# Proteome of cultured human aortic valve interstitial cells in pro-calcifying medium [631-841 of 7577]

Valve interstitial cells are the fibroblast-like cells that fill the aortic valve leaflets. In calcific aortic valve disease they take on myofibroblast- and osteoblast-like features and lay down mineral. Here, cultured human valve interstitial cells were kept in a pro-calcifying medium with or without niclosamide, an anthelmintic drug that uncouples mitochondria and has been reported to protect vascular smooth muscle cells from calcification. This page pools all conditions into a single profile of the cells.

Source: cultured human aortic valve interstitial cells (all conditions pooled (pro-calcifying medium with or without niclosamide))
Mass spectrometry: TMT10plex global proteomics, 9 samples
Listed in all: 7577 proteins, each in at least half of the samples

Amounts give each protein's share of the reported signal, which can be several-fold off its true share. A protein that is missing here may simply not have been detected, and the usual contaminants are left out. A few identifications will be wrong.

Rank,Gene name,Share (%)
631,POR,0.027
632,LSS,0.027
633,RPL14,0.027
634,KANK2,0.027
635,COL6A2,0.027
636,ATP13A1,0.027
637,COPG1,0.027
638,H1-5,0.027
639,BCLAF1,0.027
640,NIBAN2,0.027
641,QARS1,0.027
642,TSPO,0.027
643,PTGIS,0.027
644,ECI2,0.027
645,SLC12A4,0.027
646,VAPB,0.027
647,RPL19,0.026
648,ARF1/ARF3,0.026
649,GBE1,0.026
650,STX7,0.026
651,SLC25A1,0.026
652,MRC2,0.026
653,EIF3B,0.026
654,ZMPSTE24,0.026
655,RDX,0.026
656,RPL18,0.026
657,MATR3,0.026
658,SACM1L,0.026
659,CYCS,0.026
660,VWA8,0.026
661,RPL24,0.026
662,ARF4,0.026
663,ACOT1/ACOT2,0.026
664,COL1A2,0.026
665,ATP6V1C1,0.026
666,SF3B3,0.026
667,PGM1,0.026
668,ETFDH,0.026
669,TPT1,0.026
670,RPL36AL,0.026
671,TNPO1,0.026
672,EIF4B,0.025
673,SUB1,0.025
674,SF3A1,0.025
675,AKR1A1,0.025
676,HEXA,0.025
677,TMED2,0.025
678,DDX17,0.025
679,PTBP1,0.025
680,PGRMC1,0.025
681,NFASC,0.025
682,RPL31,0.025
683,RPL36,0.025
684,HMOX2,0.025
685,DDX3X/DDX3Y,0.025
686,UBXN4,0.025
687,MARS1,0.025
688,LARS1,0.025
689,SNRPN/SNRPB,0.025
690,HSD17B10,0.025
691,GNAQ,0.025
692,GPX8,0.025
693,PSMA7,0.025
694,RPS15,0.025
695,SMARCC2,0.025
696,RPSA,0.025
697,VPS35,0.025
698,EIF4G2,0.025
699,FAM162A,0.025
700,UGP2,0.025
701,GRHPR,0.025
702,ABCD3,0.025
703,USO1,0.024
704,P3H1,0.024
705,CACYBP,0.024
706,CPT1A,0.024
707,CORO1B,0.024
708,USP9X,0.024
709,SURF4,0.024
710,FERMT2,0.024
711,APLP2,0.024
712,ARPC3,0.024
713,IDH3A,0.024
714,RAB2A,0.024
715,GJA1,0.024
716,ASAH1,0.024
717,FLOT1,0.024
718,CAPNS1,0.024
719,SLC25A20,0.024
720,TUBB,0.024
721,PI4K2A,0.024
722,CHMP4B,0.024
723,YWHAQ,0.024
724,ITGB5,0.024
725,PA2G4,0.024
726,NES,0.023
727,GATD3,0.023
728,UFL1,0.023
729,AHCYL1,0.023
730,EIF2S2,0.023
731,CD151,0.023
732,SSBP1,0.023
733,HMGN2,0.023
734,CRYZ,0.023
735,PLIN3,0.023
736,PSMD12,0.023
737,TOR1AIP1,0.023
738,POFUT2,0.023
739,SNRPD2,0.023
740,MTDH,0.023
741,DKC1,0.023
742,TPP2,0.023
743,ARSB,0.023
744,SPECC1L,0.023
745,MYO5A,0.023
746,SARS1,0.023
747,APP,0.023
748,RAD23B,0.023
749,CLDN11,0.023
750,AKR1C1,0.023
751,DYNC1I2,0.023
752,PALLD,0.023
753,ME2,0.023
754,XRN2,0.023
755,SEPTIN9,0.023
756,TCIRG1,0.023
757,TMX1,0.023
758,VPS13C,0.023
759,SDF4,0.023
760,FAM3C,0.023
761,RALB,0.023
762,CAVIN3,0.023
763,AP3D1,0.023
764,HM13,0.023
765,PDLIM1,0.022
766,PRDX6,0.022
767,AGPS,0.022
768,SH3BGRL3,0.022
769,RUVBL1,0.022
770,CALM3/CALM2/CALM1,0.022
771,DYNLL1,0.022
772,PSME1,0.022
773,ATP5F1EP2/ATP5F1E,0.022
774,RPL11,0.022
775,H6PD,0.022
776,LGALS3,0.022
777,PRPS1,0.022
778,HSPH1,0.022
779,SLIT3,0.022
780,TMEM214,0.022
781,RPS24,0.022
782,UGDH,0.022
783,GFPT1,0.022
784,PRPF6,0.022
785,EZR,0.022
786,CRTAP,0.022
787,GM2A,0.022
788,RAB8A,0.022
789,SYNPO2,0.022
790,DYNC1LI2,0.022
791,NIPSNAP1,0.022
792,KRT8,0.022
793,TP53BP1,0.022
794,ESYT2,0.022
795,ACO1,0.022
796,SART3,0.022
797,PAPSS2,0.022
798,RPS23,0.021
799,HCCS,0.021
800,TOP2B,0.021
801,MTHFD1L,0.021
802,SYNE1,0.021
803,ATP2C1,0.021
804,NBAS,0.021
805,ACSL4,0.021
806,ARPC2,0.021
807,CSDE1,0.021
808,NOP56,0.021
809,PSMA4,0.021
810,NSDHL,0.021
811,PRDX3,0.021
812,TMTC3,0.021
813,TJP1,0.021
814,AIMP1,0.021
815,ACAD9,0.021
816,DARS1,0.021
817,PPFIBP1,0.021
818,NPC1,0.021
819,CPNE3,0.021
820,PRRC2C,0.021
821,S100A4,0.021
822,ARMCX1,0.021
823,WARS1,0.021
824,MAN2B1,0.021
825,CDC42,0.021
826,UQCRB,0.021
827,S100A6,0.021
828,PSMB7,0.021
829,MRPL17,0.021
830,ARHGAP1,0.021
831,GPNMB,0.021
832,PNPT1,0.021
833,EIF3H,0.021
834,CAPN1,0.021
835,FARSB,0.021
836,CARS2,0.021
837,MAP4K4,0.021
838,DCTN1,0.021
839,CPT2,0.021
840,RPL29,0.021
841,GTF2I,0.021